**stxbp3, Syntaxin-binding protein 3, Danio rerio**

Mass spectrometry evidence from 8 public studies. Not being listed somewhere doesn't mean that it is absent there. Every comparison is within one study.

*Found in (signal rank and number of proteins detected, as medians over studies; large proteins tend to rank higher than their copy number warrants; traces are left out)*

- ventricle	no. 1100 of 5000 (1 study)
- atrium	no. 1200 of 5300 (1 study)
- larval trunk	no. 1400 of 5700 (1 study)
- liver	no. 1500 of 5200 (1 study)
- gastrointestinal tract	no. 930 of 1700 (1 study)
- larva	no. 2000 of 6000 (1 study)
- eye	no. 1700 of 2700 (1 study)
- PAC2 cells	no. 3300 of 6400 (1 study)
- embryo	no. 4500 of 7700 (1 study)

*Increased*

- day 28 (late stationary phase) vs day 4 (early exponential phase), in zebrafish PAC2 embryonic cell line cultured cells: 1.6-fold (n=3)